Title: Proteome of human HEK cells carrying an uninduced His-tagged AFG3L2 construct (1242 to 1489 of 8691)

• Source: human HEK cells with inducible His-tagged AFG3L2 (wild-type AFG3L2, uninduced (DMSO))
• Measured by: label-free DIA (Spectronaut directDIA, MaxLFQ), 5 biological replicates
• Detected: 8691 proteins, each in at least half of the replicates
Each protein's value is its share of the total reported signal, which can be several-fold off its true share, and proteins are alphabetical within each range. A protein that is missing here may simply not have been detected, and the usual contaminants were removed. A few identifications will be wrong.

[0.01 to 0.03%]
• ACADVL, Very long-chain specific acyl-CoA dehydrogenase, mitochondrial
• ACOT1, Acyl-coenzyme A thioesterase 1
• ACOX1, Peroxisomal acyl-coenzyme A oxidase 1
• ACYP1, Acylphosphatase-1
• AGL, Glycogen debranching enzyme
• AKR1A1, Aldo-keto reductase family 1 member A1
• ALG5, Dolichyl-phosphate beta-glucosyltransferase
• ANKRD17, Ankyrin repeat domain-containing protein 17
• ARFGAP1, ADP-ribosylation factor GTPase-activating protein 1
• ARHGEF1, Rho guanine nucleotide exchange factor 1
• ATL2, Atlastin-2
• BAZ1B, Tyrosine-protein kinase BAZ1B
• BNIP1, Vesicle transport protein SEC20
• BSG, Basigin
• BYSL, Bystin
• CAPN1, Calpain-1 catalytic subunit
• CCDC43, Coiled-coil domain-containing protein 43
• CDC42, Cell division control protein 42 homolog
• CDH2, Cadherin-2
• CDK11B, Cyclin-dependent kinase 11B
• CDK5, Cyclin-dependent kinase 5
• CHAF1B, Chromatin assembly factor 1 subunit B
• CLPTM1L, Lipid scramblase CLPTM1L
• CNPY2, Protein canopy homolog 2
• COA3, Cytochrome c oxidase assembly factor 3 homolog, mitochondrial
• COPE, Coatomer subunit epsilon
• CORO7, Coronin-7
• CPSF2, Cleavage and polyadenylation specificity factor subunit 2
• CREB1, Cyclic AMP-responsive element-binding protein 1
• CSNK1A1, Casein kinase I isoform alpha
• CSNK1E, Casein kinase I isoform epsilon
• CSTF3, Cleavage stimulation factor subunit 3
• CTPS2, CTP synthase 2
• CUTC, Copper homeostasis protein cutC homolog
• CYCS, Cytochrome c
• DCTN5, Dynactin subunit 5
• DDRGK1, DDRGK domain-containing protein 1
• DDX20, Probable ATP-dependent RNA helicase DDX20
• DNAJB6, DnaJ homolog subfamily B member 6
• DNAJC19, Mitochondrial import inner membrane translocase subunit TIM14
• DNPEP, Aspartyl aminopeptidase
• DUT, Deoxyuridine 5'-triphosphate nucleotidohydrolase, mitochondrial
• EEA1, Early endosome antigen 1
• EHD4, EH domain-containing protein 4
• EIF2B3, Translation initiation factor eIF2B subunit gamma
• EIF2B5, Translation initiation factor eIF2B subunit epsilon
• EIF3J, Eukaryotic translation initiation factor 3 subunit J
• ERH, Enhancer of rudimentary homolog
• ESYT1, Extended synaptotagmin-1
• EXOSC10, Exosome complex component 10
• FARSA, Phenylalanine--tRNA ligase alpha subunit
• FEN1, Flap endonuclease 1
• FXR2, RNA-binding protein FXR2
• GALK1, Galactokinase
• GATAD2A, Transcriptional repressor p66-alpha
• GATD3, Glutamine amidotransferase-like class 1 domain-containing protein 3, mitochondrial
• GCLM, Glutamate--cysteine ligase regulatory subunit
• GEMIN4, Gem-associated protein 4
• GNPDA2, Glucosamine-6-phosphate deaminase 2
• GPKOW, G-patch domain and KOW motifs-containing protein
• GRPEL1, GrpE protein homolog 1, mitochondrial
• GSTM3, Glutathione S-transferase Mu 3
• GTF2F1, General transcription factor IIF subunit 1
• GTF3C1, General transcription factor 3C polypeptide 1
• GTF3C3, General transcription factor 3C polypeptide 3
• HACD3, Very-long-chain (3R)-3-hydroxyacyl-CoA dehydratase 3
• HAGH, Hydroxyacylglutathione hydrolase, mitochondrial
• HEXA, Beta-hexosaminidase subunit alpha
• HGS, Hepatocyte growth factor-regulated tyrosine kinase substrate
• HNRNPF, Heterogeneous nuclear ribonucleoprotein F
• HTATSF1, 17S U2 SnRNP complex component HTATSF1
• INA, Alpha-internexin
• KNL1, Outer kinetochore KNL1 complex subunit KNL1
• LAMC1, Laminin subunit gamma-1
• LANCL1, Glutathione S-transferase LANCL1
• LASP1, LIM and SH3 domain protein 1
• LLGL1, Lethal(2) giant larvae protein homolog 1
• MEPCE, 7SK snRNA methylphosphate capping enzyme
• MMTAG2, Multiple myeloma tumor-associated protein 2
• MOV10, Helicase MOV-10
• MRPL47, Large ribosomal subunit protein uL29m
• MTA1, Metastasis-associated protein MTA1
• MTAP, S-methyl-5'-thioadenosine phosphorylase
• NCAPH, Condensin complex subunit 2
• NCLN, BOS complex subunit NCLN
• NEMP1, Nuclear envelope integral membrane protein 1
• NHLRC2, NHL repeat-containing protein 2
• NIPSNAP3A, Protein NipSnap homolog 3A
• NKAP, NF-kappa-B-activating protein
• NKRF, NF-kappa-B-repressing factor
• NOL10, Nucleolar protein 10
• NOSIP, Nitric oxide synthase-interacting protein
• NRDC, Nardilysin
• NT5DC1, 5'-nucleotidase domain-containing protein 1
• NUDT5, ADP-sugar pyrophosphatase
• NUFIP2, FMR1-interacting protein NUFIP2
• NUP160, Nuclear pore complex protein Nup160
• NUP210, Nuclear pore membrane glycoprotein 210
• NUP54, Nucleoporin p54
• NXF1, Nuclear RNA export factor 1
• OCIAD1, OCIA domain-containing protein 1
• OCRL, Inositol polyphosphate 5-phosphatase OCRL
• OGFR, Opioid growth factor receptor
• PAPOLA, Poly(A) polymerase alpha
• PARN, Poly(A)-specific ribonuclease PARN
• PAWR, PRKC apoptosis WT1 regulator protein
• PBDC1, Protein PBDC1
• PCM1, Pericentriolar material 1 protein
• PCYT1A, Choline-phosphate cytidylyltransferase A
• PDS5A, Sister chromatid cohesion protein PDS5 homolog A
• PITPNA, Phosphatidylinositol transfer protein alpha isoform
• PLOD1, Procollagen-lysine,2-oxoglutarate 5-dioxygenase 1
• POLR2H, DNA-directed RNA polymerases I, II, and III subunit RPABC3
• PPIL1, Peptidyl-prolyl cis-trans isomerase-like 1
• PPP5C, Serine/threonine-protein phosphatase 5
• PRKAG1, 5'-AMP-activated protein kinase subunit gamma-1
• PRPF3, U4/U6 small nuclear ribonucleoprotein Prp3
• PRPF4, U4/U6 small nuclear ribonucleoprotein Prp4
• PRPS1, Ribose-phosphate pyrophosphokinase 1
• PRRC2A, Protein PRRC2A
• PTCD3, Small ribosomal subunit protein mS39
• PYGL, Glycogen phosphorylase, liver form
• QKI, KH domain-containing RNA-binding protein QKI
• QNG1, Queuosine 5'-phosphate N-glycosylase/hydrolase
• RAB33B, Ras-related protein Rab-33B
• RAB35, Ras-related protein Rab-35
• RABL6, Rab-like protein 6
• RBBP4, Histone-binding protein RBBP4
• RBM34, RNA-binding protein 34
• RIF1, Telomere-associated protein RIF1
• RPL15, Large ribosomal subunit protein eL15
• RPL23, Large ribosomal subunit protein uL14
• RPS6KA3, Ribosomal protein S6 kinase alpha-3
• RRAS2, Ras-related protein R-Ras2
• SAP30BP, SAP30-binding protein
• SCAF8, SR-related and CTD-associated factor 8
• SCFD1, Sec1 family domain-containing protein 1
• SDHA, Succinate dehydrogenase [ubiquinone] flavoprotein subunit, mitochondrial
• SEC13, Protein SEC13 homolog
• SEC23A, Protein transport protein Sec23A
• SEC61A1, Protein transport protein Sec61 subunit alpha isoform 1
• SF3A2, Splicing factor 3A subunit 2
• SIN3A, Paired amphipathic helix protein Sin3a
• SLC29A1, Equilibrative nucleoside transporter 1
• SMAP1, Stromal membrane-associated protein 1
• SMCHD1, Structural maintenance of chromosomes flexible hinge domain-containing protein 1
• SNAP23, Synaptosomal-associated protein 23
• SNRNP40, U5 small nuclear ribonucleoprotein 40 kDa protein
• SNTB2, Beta-2-syntrophin
• SRPK2, SRSF protein kinase 2
• SYNGR2, Synaptogyrin-2
• TBC1D15, TBC1 domain family member 15
• TBCD, Tubulin-specific chaperone D
• TCEA1, Transcription elongation factor A protein 1
• THOP1, Thimet oligopeptidase
• TMED9, Transmembrane emp24 domain-containing protein 9
• TMTC3, Protein O-mannosyl-transferase TMTC3
• TMX3, Protein disulfide-isomerase TMX3
• TOMM22, Mitochondrial import receptor subunit TOM22 homolog
• TRMT1, tRNA (guanine(26)-N(2))-dimethyltransferase
• TST, Thiosulfate sulfurtransferase
• UBE2T, Ubiquitin-conjugating enzyme E2 T
• UFL1, E3 UFM1-protein ligase 1
• UHRF1, E3 ubiquitin-protein ligase UHRF1
• UNC45A, Protein unc-45 homolog A
• UTP15, U3 small nucleolar RNA-associated protein 15 homolog
• VPS29, Vacuolar protein sorting-associated protein 29
• WDR44, WD repeat-containing protein 44
• WNK1, Serine/threonine-protein kinase WNK1
• XAB2, Pre-mRNA-splicing factor SYF1
• XRCC1, DNA repair protein XRCC1
• YLPM1, YLP motif-containing protein 1
• YTHDC1, YTH domain-containing protein 1

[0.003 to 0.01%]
• ABCB7, Iron-sulfur clusters transporter ABCB7, mitochondrial
• ACTN2, Alpha-actinin-2
• ADNP, Activity-dependent neuroprotector homeobox protein
• ALCAM, CD166 antigen
• AP1B1, AP-1 complex subunit beta-1
• ARFGAP2, ADP-ribosylation factor GTPase-activating protein 2
• CC2D1A, Coiled-coil and C2 domain-containing protein 1A
• CDC27, Cell division cycle protein 27 homolog
• CTBP1, C-terminal-binding protein 1
• DDX39B, Spliceosome RNA helicase DDX39B
• DHX38, Pre-mRNA-splicing factor ATP-dependent RNA helicase PRP16
• DYNLRB1, Dynein light chain roadblock-type 1
• EMC6, ER membrane protein complex subunit 6
• FAM3C, Protein FAM3C
• FGF13, Fibroblast growth factor 13
• FUNDC2, FUN14 domain-containing protein 2
• GALM, Galactose mutarotase
• GET4, Golgi to ER traffic protein 4 homolog
• GK, Glycerol kinase
• GPHN, Gephyrin
• HECTD1, E3 ubiquitin-protein ligase HECTD1
• HEXB, Beta-hexosaminidase subunit beta
• HSPA14, Heat shock 70 kDa protein 14
• IDH3B, Isocitrate dehydrogenase [NAD] subunit beta, mitochondrial
• KDM1A, Lysine-specific histone demethylase 1A
• KLC2, Kinesin light chain 2
• LCP1, Plastin-2
• LIMA1, LIM domain and actin-binding protein 1
• LSG1, Large subunit GTPase 1 homolog
• LSM6, U6 snRNA-associated Sm-like protein LSm6
• LSR, Lipolysis-stimulated lipoprotein receptor
• MACF1, Microtubule-actin cross-linking factor 1, isoforms 1/2/3/4/5
• MAGED2, Melanoma-associated antigen D2
• MAVS, Mitochondrial antiviral-signaling protein
• MDN1, Midasin
• MKRN2, E3 ubiquitin-protein ligase makorin-2
• MRPL20, Large ribosomal subunit protein bL20m
• MRPL39, Large ribosomal subunit protein mL39
• MYO1B, Unconventional myosin-Ib
• NACC1, Nucleus accumbens-associated protein 1
• NDUFS5, NADH dehydrogenase [ubiquinone] iron-sulfur protein 5
• NLN, Neurolysin, mitochondrial
• NUP155, Nuclear pore complex protein Nup155
• NUP50, Nuclear pore complex protein Nup50
• OPA1, Dynamin-like GTPase OPA1, mitochondrial
• P4HA1, Prolyl 4-hydroxylase subunit alpha-1
• PAFAH1B3, Platelet-activating factor acetylhydrolase IB subunit alpha1
• PAPSS1, Bifunctional 3'-phosphoadenosine 5'-phosphosulfate synthase 1
• PKN1, Serine/threonine-protein kinase N1
• POLR2G, DNA-directed RNA polymerase II subunit RPB7
• PRDX2, Peroxiredoxin-2
• PRPF19, Pre-mRNA-processing factor 19
• PSMG2, Proteasome assembly chaperone 2
• PYM1, Partner of Y14 and mago
• RAD18, E3 ubiquitin-protein ligase RAD18
• RAP1GAP2, Rap1 GTPase-activating protein 2
• RPAP3, RNA polymerase II-associated protein 3
• RPL12, Large ribosomal subunit protein uL11
• RPS24, Small ribosomal subunit protein eS24
• SCML2, Sex comb on midleg-like protein 2
• SEH1L, Nucleoporin SEH1
• SHMT1, Serine hydroxymethyltransferase, cytosolic
• SKIC2, Superkiller complex protein 2
• SLX9, Ribosome biogenesis protein SLX9 homolog
• SORT1, Sortilin
• SRPK1, SRSF protein kinase 1
• SYNJ1, Synaptojanin-1
• TMEM263, Transmembrane protein 263
• TMEM97, Sigma intracellular receptor 2
• TXLNG, Gamma-taxilin
• UCHL5, Ubiquitin carboxyl-terminal hydrolase isozyme L5
• VAMP7, Vesicle-associated membrane protein 7
• VPS4A, Vacuolar protein sorting-associated protein 4A
• WBP2, WW domain-binding protein 2
• WDR33, pre-mRNA 3' end processing protein WDR33